== CG1733, LD47544p, Drosophila melanogaster [Q960J9] ==

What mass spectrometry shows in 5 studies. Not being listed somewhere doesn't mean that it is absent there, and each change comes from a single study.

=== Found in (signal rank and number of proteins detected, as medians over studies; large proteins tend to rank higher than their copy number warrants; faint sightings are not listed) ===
• midgut [rank 390 of 1900 (2 studies, 380 to 400)]
• larva [rank 1000 of 5100 (2 studies, 870 to 1200)]
• prepupa [rank 1700 of 6900 (1 study)]

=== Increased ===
• dissected guts of adult male Drosophila melanogaster | P. entomophila infection (16 h) vs uninfected | 1.7-fold (n=5)
• dissected guts of adult female Drosophila melanogaster | P. entomophila infection (16 h) vs uninfected | 3.8-fold (n=5)